# GAR1 – H/ACA ribonucleoprotein complex subunit in Equus caballus

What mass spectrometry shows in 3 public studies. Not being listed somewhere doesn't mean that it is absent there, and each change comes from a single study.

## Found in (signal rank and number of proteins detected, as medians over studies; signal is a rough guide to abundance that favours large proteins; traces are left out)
- endometrium  no. 1000 of 2000 (1 study)
- articular cartilage  no. 1300 of 3000 (1 study)
- superficial digital flexor tendon  no. 1700 of 4600 (1 study)
- common digital extensor tendon  no. 1900 of 3800 (1 study)